## Canis lupus Mucin 1, cell surface associated (MUC1) [F1Q3G6]

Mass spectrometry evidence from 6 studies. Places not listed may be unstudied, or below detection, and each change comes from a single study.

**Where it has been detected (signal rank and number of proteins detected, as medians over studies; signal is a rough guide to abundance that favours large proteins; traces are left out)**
SI-6 cells (Canis lupus familiaris with Influenza A virus); #870 of 1300 (1 study)

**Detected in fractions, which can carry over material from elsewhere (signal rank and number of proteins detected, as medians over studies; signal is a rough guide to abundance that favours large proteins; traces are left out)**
MDCK cells, extracellular vesicles; #150 of 680 (2 studies, 69 to 230)

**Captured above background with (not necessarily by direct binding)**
claudin 15 pull-down vs GFP alone [anti-GFP pull-downs from MDCK-C7 cells expressing tagged human claudins or GFP]: quantified only in Claudin 15 (n=4)
claudin 18.1 pull-down vs GFP alone [anti-GFP pull-downs from MDCK-C7 cells expressing tagged human claudins or GFP]: quantified only in Claudin 18.1 (n=4)
claudin 18.2 pull-down vs GFP alone [anti-GFP pull-downs from MDCK-C7 cells expressing tagged human claudins or GFP]: quantified only in Claudin 18.2 (n=4)
Pals1-APEX2-EGFP (0 min) vs NES-APEX2 control [streptavidin pull-downs of APEX2 proximity-labelled proteins from MDCK-II cells]: 3.2-fold (n=4)

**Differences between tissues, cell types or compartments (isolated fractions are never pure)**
duodenum vs stomach [gastrointestinal mucus from dogs]: quantified only in Stomach (n=2)